## Human DLD-1 cells with degron-tagged PCID2: whole-cell protein abundance (rows 1–257 of 2576)

PCID2 is a subunit of the TREX-2 mRNA export complex, which sits on the nuclear pore basket together with GANP and ENY2. This DLD-1 colorectal cancer line was engineered so that PCID2 carries an auxin-inducible degron; the sample comes from cells not exposed to auxin. Proteins in whole-cell lysates were quantified using TMT isobaric tags.

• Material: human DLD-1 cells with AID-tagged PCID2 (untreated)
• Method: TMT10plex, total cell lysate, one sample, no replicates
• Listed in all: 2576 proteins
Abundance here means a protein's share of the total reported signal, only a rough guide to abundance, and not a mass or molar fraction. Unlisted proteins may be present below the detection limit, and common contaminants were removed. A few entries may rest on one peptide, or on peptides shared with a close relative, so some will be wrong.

| rank | symbol | protein id | name | share (ppm) |
| --- | --- | --- | --- | --- |
| 1 | GAPDH | P04406 | Glyceraldehyde-3-phosphate dehydrogenase | 32000 |
| 2 | PKM | P14618 | Pyruvate kinase PKM | 18000 |
| 3 | HSPD1 | P10809 | 60 kDa heat shock protein, mitochondrial | 18000 |
| 4 | ANXA2 | P07355 | Annexin A2 | 17000 |
| 5 | ENO1 | P06733 | Alpha-enolase | 16000 |
| 6 | HSPA8 | P11142 | Heat shock cognate 71 kDa protein | 12000 |
| 7 | PPIA | P62937 | Peptidyl-prolyl cis-trans isomerase A | 12000 |
| 8 | HSP90AA1 | P07900 | Heat shock protein HSP 90-alpha | 12000 |
| 9 | HSPA5 | P11021 | Endoplasmic reticulum chaperone BiP | 10000 |
| 10 | PLEC | Q15149 | Plectin | 10000 |
| 11 | AHNAK | Q09666 | Neuroblast differentiation-associated protein AHNAK | 9700 |
| 12 | HSP90B1 | P14625 | Endoplasmin | 8600 |
| 13 | EEF2 | P13639 | Elongation factor 2 | 8300 |
| 14 | NPM1 | P06748 | Nucleophosmin | 7900 |
| 15 | HSP90AB1 | P08238 | Heat shock protein HSP 90-beta | 7800 |
| 16 | EEF1A1 | P68104 | Elongation factor 1-alpha 1 | 7400 |
| 17 | PGK1 | P00558 | Phosphoglycerate kinase 1 | 7000 |
| 18 | ALDOA | P04075 | Fructose-bisphosphate aldolase A | 6700 |
| 19 | FLNA | P21333 | Filamin-A | 6200 |
| 20 | LMNA | P02545 | Prelamin-A/C | 6200 |
| 21 | P4HB | P07237 | Protein disulfide-isomerase | 6000 |
| 22 | PRDX2 | P32119 | Peroxiredoxin-2 | 5800 |
| 23 | PRDX1 | Q06830 | Peroxiredoxin-1 | 5600 |
| 24 | PDIA3 | P30101 | Protein disulfide-isomerase A3 | 5500 |
| 25 | HNRNPK | P61978 | Heterogeneous nuclear ribonucleoprotein K | 5500 |
| 26 | TPI1 | P60174 | Triosephosphate isomerase | 5200 |
| 27 | PFN1 | P07737 | Profilin-1 | 5100 |
| 28 | NCL | P19338 | Nucleolin | 5000 |
| 29 | HNRNPM | P52272 | Heterogeneous nuclear ribonucleoprotein M | 5000 |
| 30 | HSPE1 | P61604 | 10 kDa heat shock protein, mitochondrial | 4800 |
| 31 | MYH9 | P35579 | Myosin-9 | 4700 |
| 32 | YWHAZ | P63104 | 14-3-3 protein zeta/delta | 4600 |
| 33 | HSPA9 | P38646 | Stress-70 protein, mitochondrial | 4600 |
| 34 | HNRNPA2B1 | P22626 | Heterogeneous nuclear ribonucleoproteins A2/B1 | 4600 |
| 35 | RPL4 | P36578 | Large ribosomal subunit protein uL4 | 4500 |
| 36 | PPIB | P23284 | Peptidyl-prolyl cis-trans isomerase B | 4400 |
| 37 | H4C1 | P62805 | Histone H4 | 4200 |
| 38 | LDHA | P00338 | L-lactate dehydrogenase A chain | 4200 |
| 39 | VCP | P55072 | Transitional endoplasmic reticulum ATPase | 4000 |
| 40 | FLNB | O75369 | Filamin-B | 4000 |
| 41 | CLTC | Q00610 | Clathrin heavy chain 1 | 3900 |
| 42 | HNRNPU | Q00839 | Heterogeneous nuclear ribonucleoprotein U | 3900 |
| 43 | RAN | P62826 | GTP-binding nuclear protein Ran | 3800 |
| 44 | PRKDC | P78527 | DNA-dependent protein kinase catalytic subunit | 3700 |
| 45 | AGR2 | O95994 | Anterior gradient protein 2 homolog | 3600 |
| 46 | CCT2 | P78371 | T-complex protein 1 subunit beta | 3600 |
| 47 | HNRNPL | P14866 | Heterogeneous nuclear ribonucleoprotein L | 3400 |
| 48 | MDH2 | P40926 | Malate dehydrogenase, mitochondrial | 3400 |
| 49 | CCT8 | P50990 | T-complex protein 1 subunit theta | 3400 |
| 50 | CALR | P27797 | Calreticulin | 3300 |
| 51 | DYNC1H1 | Q14204 | Cytoplasmic dynein 1 heavy chain 1 | 3300 |
| 52 | HSPB1 | P04792 | Heat shock protein beta-1 | 3300 |
| 53 | HNRNPA1 | P09651 | Heterogeneous nuclear ribonucleoprotein A1 | 3200 |
| 54 | ATP5F1B | P06576 | ATP synthase F(1) complex subunit beta, mitochondrial | 3200 |
| 55 | LDHB | P07195 | L-lactate dehydrogenase B chain | 3200 |
| 56 | CCT5 | P48643 | T-complex protein 1 subunit epsilon | 3000 |
| 57 | ATP5F1A | P25705 | ATP synthase F(1) complex subunit alpha, mitochondrial | 3000 |
| 58 | RACK1 | P63244 | Small ribosomal subunit protein RACK1 | 3000 |
| 59 | LRPPRC | P42704 | Leucine-rich PPR motif-containing protein, mitochondrial | 3000 |
| 60 | STIP1 | P31948 | Stress-induced-phosphoprotein 1 | 2900 |
| 61 | SPTBN1 | Q01082 | Spectrin beta chain, non-erythrocytic 1 | 2900 |
| 62 | VDAC2 | P45880 | Non-selective voltage-gated ion channel VDAC2 | 2900 |
| 63 | CCT4 | P50991 | T-complex protein 1 subunit delta | 2900 |
| 64 | RPL3 | P39023 | Large ribosomal subunit protein uL3 | 2800 |
| 65 | NONO | Q15233 | Non-POU domain-containing octamer-binding protein | 2800 |
| 66 | FASN | P49327 | Fatty acid synthase | 2700 |
| 67 | RPL6 | Q02878 | Large ribosomal subunit protein eL6 | 2700 |
| 68 | UBA1 | P22314 | Ubiquitin-like modifier-activating enzyme 1 | 2700 |
| 69 | YWHAE | P62258 | 14-3-3 protein epsilon | 2600 |
| 70 | RPS3 | P23396 | Small ribosomal subunit protein uS3 | 2600 |
| 71 | TCP1 | P17987 | T-complex protein 1 subunit alpha | 2600 |
| 72 | LMNB1 | P20700 | Lamin-B1 | 2600 |
| 73 | PARP1 | P09874 | Poly [ADP-ribose] polymerase 1 | 2600 |
| 74 | PHGDH | O43175 | D-3-phosphoglycerate dehydrogenase | 2600 |
| 75 | RPS11 | P62280 | Small ribosomal subunit protein uS17 | 2500 |
| 76 | VCL | P18206 | Vinculin | 2500 |
| 77 | EPRS1 | P07814 | Bifunctional glutamate/proline--tRNA ligase | 2500 |
| 78 | RPL13A | P40429 | Large ribosomal subunit protein uL13 | 2500 |
| 79 | RPSA | P08865 | Small ribosomal subunit protein uS2 | 2500 |
| 80 | RPL7 | P18124 | Large ribosomal subunit protein uL30 | 2500 |
| 81 | PCNA | P12004 | Proliferating cell nuclear antigen | 2400 |
| 82 | CCT7 | Q99832 | T-complex protein 1 subunit eta | 2400 |
| 83 | DSP | P15924 | Desmoplakin | 2400 |
| 84 | TUBB | P07437 | Tubulin beta chain | 2300 |
| 85 | RPS12 | P25398 | Small ribosomal subunit protein eS12 | 2300 |
| 86 | SET | Q01105 | Protein SET | 2300 |
| 87 | XRCC5 | P13010 | X-ray repair cross-complementing protein 5 | 2300 |
| 88 | SFPQ | P23246 | Splicing factor, proline- and glutamine-rich | 2300 |
| 89 | GSTP1 | P09211 | Glutathione S-transferase P | 2300 |
| 90 | PGD | P52209 | 6-phosphogluconate dehydrogenase, decarboxylating | 2300 |
| 91 | CANX | P27824 | Calnexin | 2300 |
| 92 | CCT3 | P49368 | T-complex protein 1 subunit gamma | 2200 |
| 93 | SHMT2 | P34897 | Serine hydroxymethyltransferase, mitochondrial | 2200 |
| 94 | RPL5 | P46777 | Large ribosomal subunit protein uL18 | 2200 |
| 95 | VDAC1 | P21796 | Non-selective voltage-gated ion channel VDAC1 | 2200 |
| 96 | SLC25A3 | Q00325 | Solute carrier family 25 member 3 | 2200 |
| 97 | GPI | P06744 | Glucose-6-phosphate isomerase | 2200 |
| 98 | RPS3A | P61247 | Small ribosomal subunit protein eS1 | 2200 |
| 99 | TUBA4A | P68366 | Tubulin alpha-4A chain | 2100 |
| 100 | KPNB1 | Q14974 | Importin subunit beta-1 | 2100 |
| 101 | RPS4X | P62701 | Small ribosomal subunit protein eS4, X isoform | 2100 |
| 102 | EIF3A | Q14152 | Eukaryotic translation initiation factor 3 subunit A | 2100 |
| 103 | PRKCSH | P14314 | Glucosidase 2 subunit beta | 2100 |
| 104 | EEF1G | P26641 | Elongation factor 1-gamma | 2100 |
| 105 | XRCC6 | P12956 | X-ray repair cross-complementing protein 6 | 2100 |
| 106 | SLC3A2 | P08195 | Amino acid transporter heavy chain SLC3A2 | 2100 |
| 107 | GANAB | Q14697 | Neutral alpha-glucosidase AB | 2100 |
| 108 | PHB2 | Q99623 | Prohibitin-2 | 2100 |
| 109 | RPS2 | P15880 | Small ribosomal subunit protein uS5 | 2000 |
| 110 | RPL7A | P62424 | Large ribosomal subunit protein eL8 | 2000 |
| 111 | ACTN4 | O43707 | Alpha-actinin-4 | 2000 |
| 112 | TKT | P29401 | Transketolase | 2000 |
| 113 | CTSD | P07339 | Cathepsin D | 2000 |
| 114 | EZR | P15311 | Ezrin | 2000 |
| 115 | RPS9 | P46781 | Small ribosomal subunit protein uS4 | 2000 |
| 116 | RPS19 | P39019 | Small ribosomal subunit protein eS19 | 1900 |
| 117 | PDIA4 | P13667 | Protein disulfide-isomerase A4 | 1900 |
| 118 | SPTAN1 | Q13813 | Spectrin alpha chain, non-erythrocytic 1 | 1900 |
| 119 | RPL13 | P26373 | Large ribosomal subunit protein eL13 | 1900 |
| 120 | CFL1 | P23528 | Cofilin-1 | 1900 |
| 121 | RPL11 | P62913 | Large ribosomal subunit protein uL5 | 1800 |
| 122 | RPS25 | P62851 | Small ribosomal subunit protein eS25 | 1800 |
| 123 | MIF | P14174 | Macrophage migration inhibitory factor | 1800 |
| 124 | HSPH1 | Q92598 | Heat shock protein 105 kDa | 1800 |
| 125 | PA2G4 | Q9UQ80 | Proliferation-associated protein 2G4 | 1800 |
| 126 | RPS8 | P62241 | Small ribosomal subunit protein eS8 | 1700 |
| 127 | WDR1 | O75083 | WD repeat-containing protein 1 | 1700 |
| 128 | HMGB1 | P09429 | High mobility group protein B1 | 1700 |
| 129 | PAICS | P22234 | Bifunctional phosphoribosylaminoimidazole carboxylase/phosphoribosylaminoimidazole succinocarboxamide synthetase | 1700 |
| 130 | YWHAQ | P27348 | 14-3-3 protein theta | 1700 |
| 131 | MTHFD1 | P11586 | C-1-tetrahydrofolate synthase, cytoplasmic | 1700 |
| 132 | CCT6A | P40227 | T-complex protein 1 subunit zeta | 1700 |
| 133 | YARS1 | P54577 | Tyrosine--tRNA ligase, cytoplasmic | 1700 |
| 134 | ACLY | P53396 | ATP-citrate synthase | 1700 |
| 135 | HSPA4 | P34932 | Heat shock 70 kDa protein 4 | 1600 |
| 136 | HNRNPC | P07910 | Heterogeneous nuclear ribonucleoproteins C1/C2 | 1600 |
| 137 | SRSF3 | P84103 | Serine/arginine-rich splicing factor 3 | 1600 |
| 138 | TUFM | P49411 | Elongation factor Tu, mitochondrial | 1600 |
| 139 | UGP2 | Q16851 | UTP--glucose-1-phosphate uridylyltransferase | 1600 |
| 140 | KHSRP | Q92945 | Far upstream element-binding protein 2 | 1600 |
| 141 | SLC2A1 | P11166 | Solute carrier family 2, facilitated glucose transporter member 1 | 1600 |
| 142 | MATR3 | P43243 | Matrin-3 | 1600 |
| 143 | G6PD | P11413 | Glucose-6-phosphate 1-dehydrogenase | 1600 |
| 144 | RPL12 | P30050 | Large ribosomal subunit protein uL11 | 1600 |
| 145 | TRIM28 | Q13263 | Transcription intermediary factor 1-beta | 1600 |
| 146 | PDIA6 | Q15084 | Protein disulfide-isomerase A6 | 1600 |
| 147 | HNRNPAB | Q99729 | Heterogeneous nuclear ribonucleoprotein A/B | 1500 |
| 148 | RPL19 | P84098 | Large ribosomal subunit protein eL19 | 1500 |
| 149 | CAPZB | P47756 | F-actin-capping protein subunit beta | 1500 |
| 150 | PHB1 | P35232 | Prohibitin 1 | 1500 |
| 151 | ATIC | P31939 | Bifunctional purine biosynthesis protein ATIC | 1500 |
| 152 | RPN1 | P04843 | Dolichyl-diphosphooligosaccharide--protein glycosyltransferase subunit 1 | 1500 |
| 153 | CKAP4 | Q07065 | Cytoskeleton-associated protein 4 | 1500 |
| 154 | SRSF1 | Q07955 | Serine/arginine-rich splicing factor 1 | 1500 |
| 155 | CS | O75390 | Citrate synthase, mitochondrial | 1500 |
| 156 | RPLP0 | P05388 | Large ribosomal subunit protein uL10 | 1500 |
| 157 | EEF1D | P29692 | Elongation factor 1-delta | 1400 |
| 158 | DHX9 | Q08211 | ATP-dependent RNA helicase A | 1400 |
| 159 | CAP1 | Q01518 | Adenylyl cyclase-associated protein 1 | 1400 |
| 160 | CPOX | P36551 | Oxygen-dependent coproporphyrinogen-III oxidase, mitochondrial | 1400 |
| 161 | RARS1 | P54136 | Arginine--tRNA ligase, cytoplasmic | 1400 |
| 162 | RPS15A | P62244 | Small ribosomal subunit protein uS8 | 1400 |
| 163 | IDH1 | O75874 | Isocitrate dehydrogenase [NADP] cytoplasmic | 1400 |
| 164 | GLUD1 | P00367 | Glutamate dehydrogenase 1, mitochondrial | 1400 |
| 165 | TFRC | P02786 | Transferrin receptor protein 1 | 1400 |
| 166 | DDX5 | P17844 | Probable ATP-dependent RNA helicase DDX5 | 1400 |
| 167 | RPL8 | P62917 | Large ribosomal subunit protein uL2 | 1400 |
| 168 | LGALS3 | P17931 | Galectin-3 | 1400 |
| 169 | RPS6 | P62753 | Small ribosomal subunit protein eS6 | 1300 |
| 170 | PCBP1 | Q15365 | Poly(rC)-binding protein 1 | 1300 |
| 171 | HNRNPA0 | Q13151 | Heterogeneous nuclear ribonucleoprotein A0 | 1300 |
| 172 | CLIC1 | O00299 | Chloride intracellular channel protein 1 | 1300 |
| 173 | GARS1 | P41250 | Glycine--tRNA ligase | 1300 |
| 174 | HNRNPA3 | P51991 | Heterogeneous nuclear ribonucleoprotein A3 | 1300 |
| 175 | MYL6 | P60660 | Myosin light polypeptide 6 | 1300 |
| 176 | SLC25A5 | P05141 | ADP/ATP translocase 2 | 1300 |
| 177 | DDX1 | Q92499 | ATP-dependent RNA helicase DDX1 | 1300 |
| 178 | RPS13 | P62277 | Small ribosomal subunit protein uS15 | 1200 |
| 179 | RPL10 | P27635 | Large ribosomal subunit protein uL16 | 1200 |
| 180 | GART | P22102 | Trifunctional purine biosynthetic protein adenosine-3 | 1200 |
| 181 | PSAT1 | Q9Y617 | Phosphoserine aminotransferase | 1200 |
| 182 | RPL17 | P18621 | Large ribosomal subunit protein uL22 | 1200 |
| 183 | RPS18 | P62269 | Small ribosomal subunit protein uS13 | 1200 |
| 184 | CACYBP | Q9HB71 | Calcyclin-binding protein | 1200 |
| 185 | LMNB2 | Q03252 | Lamin-B2 | 1200 |
| 186 | RPL28 | P46779 | Large ribosomal subunit protein eL28 | 1200 |
| 187 | PTBP1 | P26599 | Polypyrimidine tract-binding protein 1 | 1200 |
| 188 | IPO5 | O00410 | Importin-5 | 1200 |
| 189 | IMPDH2 | P12268 | Inosine-5'-monophosphate dehydrogenase 2 | 1200 |
| 190 | RPL18 | Q07020 | Large ribosomal subunit protein eL18 | 1200 |
| 191 | RPL24 | P83731 | Large ribosomal subunit protein eL24 | 1200 |
| 192 | RPL32 | P62910 | Large ribosomal subunit protein eL32 | 1100 |
| 193 | RPL10A | P62906 | Large ribosomal subunit protein uL1 | 1100 |
| 194 | SSRP1 | Q08945 | FACT complex subunit SSRP1 | 1100 |
| 195 | RPL23 | P62829 | Large ribosomal subunit protein uL14 | 1100 |
| 196 | JUP | P14923 | Junction plakoglobin | 1100 |
| 197 | RPS5 | P46782 | Small ribosomal subunit protein uS7 | 1100 |
| 198 | TLN1 | Q9Y490 | Talin-1 | 1100 |
| 199 | RPL23A | P62750 | Large ribosomal subunit protein uL23 | 1100 |
| 200 | RPL30 | P62888 | Large ribosomal subunit protein eL30 | 1100 |
| 201 | TARS1 | P26639 | Threonine--tRNA ligase 1, cytoplasmic | 1100 |
| 202 | SNRNP200 | O75643 | U5 small nuclear ribonucleoprotein 200 kDa helicase | 1100 |
| 203 | ST13 | P50502 | Hsc70-interacting protein | 1100 |
| 204 | CTTN | Q14247 | Src substrate cortactin | 1100 |
| 205 | SND1 | Q7KZF4 | Staphylococcal nuclease domain-containing protein 1 | 1100 |
| 206 | CDC37 | Q16543 | Hsp90 co-chaperone Cdc37 | 1100 |
| 207 | HNRNPH1 | P31943 | Heterogeneous nuclear ribonucleoprotein H | 1100 |
| 208 | RPS7 | P62081 | Small ribosomal subunit protein eS7 | 1100 |
| 209 | RPS16 | P62249 | Small ribosomal subunit protein uS9 | 1100 |
| 210 | KARS1 | Q15046 | Lysine--tRNA ligase | 1100 |
| 211 | CORO1C | Q9ULV4 | Coronin-1C | 1100 |
| 212 | IARS1 | P41252 | Isoleucine--tRNA ligase, cytoplasmic | 1100 |
| 213 | PEBP1 | P30086 | Phosphatidylethanolamine-binding protein 1 | 1100 |
| 214 | HNRNPD | Q14103 | Heterogeneous nuclear ribonucleoprotein D0 | 1000 |
| 215 | NASP | P49321 | Nuclear autoantigenic sperm protein | 1000 |
| 216 | TXNDC5 | Q8NBS9 | Thioredoxin domain-containing protein 5 | 1000 |
| 217 | PTGES3 | Q15185 | Prostaglandin E synthase 3 | 1000 |
| 218 | MYOF | Q9NZM1 | Myoferlin | 1000 |
| 219 | MACROH2A1 | O75367 | Core histone macro-H2A.1 | 1000 |
| 220 | VARS1 | P26640 | Valine--tRNA ligase | 1000 |
| 221 | ATP2A2 | P16615 | Sarcoplasmic/endoplasmic reticulum calcium ATPase 2 | 990 |
| 222 | IMMT | Q16891 | MICOS complex subunit MIC60 | 990 |
| 223 | PRDX3 | P30048 | Thioredoxin-dependent peroxide reductase, mitochondrial | 990 |
| 224 | XPO1 | O14980 | Exportin-1 | 980 |
| 225 | OLA1 | Q9NTK5 | Obg-like ATPase 1 | 980 |
| 226 | SEPTIN9 | Q9UHD8 | Septin-9 | 970 |
| 227 | RPL27 | P61353 | Large ribosomal subunit protein eL27 | 970 |
| 228 | RPL22 | P35268 | Large ribosomal subunit protein eL22 | 970 |
| 229 | DHX15 | O43143 | ATP-dependent RNA helicase DHX15 | 950 |
| 230 | PTMA | P06454 | Prothymosin alpha | 940 |
| 231 | CAND1 | Q86VP6 | Cullin-associated NEDD8-dissociated protein 1 | 940 |
| 232 | DPYSL2 | Q16555 | Dihydropyrimidinase-related protein 2 | 940 |
| 233 | RPS15 | P62841 | Small ribosomal subunit protein uS19 | 940 |
| 234 | HYOU1 | Q9Y4L1 | Hypoxia up-regulated protein 1 | 940 |
| 235 | PPL | O60437 | Periplakin | 940 |
| 236 | RPL15 | P61313 | Large ribosomal subunit protein eL15 | 930 |
| 237 | S100A10 | P60903 | Protein S100-A10 | 930 |
| 238 | MCM7 | P33993 | DNA replication licensing factor MCM7 | 920 |
| 239 | EIF2S3 | P41091 | Eukaryotic translation initiation factor 2 subunit 3 | 910 |
| 240 | CAD | P27708 | Multifunctional protein CAD | 910 |
| 241 | EIF2S1 | P05198 | Eukaryotic translation initiation factor 2 subunit 1 | 910 |
| 242 | EIF4A1 | P60842 | Eukaryotic initiation factor 4A-I | 900 |
| 243 | ERH | P84090 | Enhancer of rudimentary homolog | 900 |
| 244 | DDX17 | Q92841 | Probable ATP-dependent RNA helicase DDX17 | 900 |
| 245 | RPL18A | Q02543 | Large ribosomal subunit protein eL20 | 900 |
| 246 | CTNNA1 | P35221 | Catenin alpha-1 | 900 |
| 247 | RUVBL2 | Q9Y230 | RuvB-like 2 | 880 |
| 248 | SNRPB | P14678 | Small nuclear ribonucleoprotein-associated proteins B and B' | 880 |
| 249 | FAT1 | Q14517 | Protocadherin Fat 1 | 880 |
| 250 | UGDH | O60701 | UDP-glucose 6-dehydrogenase | 870 |
| 251 | DSG2 | Q14126 | Desmoglein-2 | 870 |
| 252 | PPA1 | Q15181 | Inorganic pyrophosphatase | 870 |
| 253 | EIF3I | Q13347 | Eukaryotic translation initiation factor 3 subunit I | 870 |
| 254 | ILF3 | Q12906 | Interleukin enhancer-binding factor 3 | 870 |
| 255 | SUPT16H | Q9Y5B9 | FACT complex subunit SPT16 | 860 |
| 256 | CBX3 | Q13185 | Chromobox protein homolog 3 | 860 |
| 257 | GCN1 | Q92616 | Stalled ribosome sensor GCN1 | 860 |

Abundant metabolic enzymes and chaperones head the list, including GAPDH, PKM, ENO1, HSP60 and HSC70, along with ER chaperones and translation factors. Plectin, AHNAK and filamins stand out among structural proteins, and AGR2 reflects the intestinal epithelial origin of the line.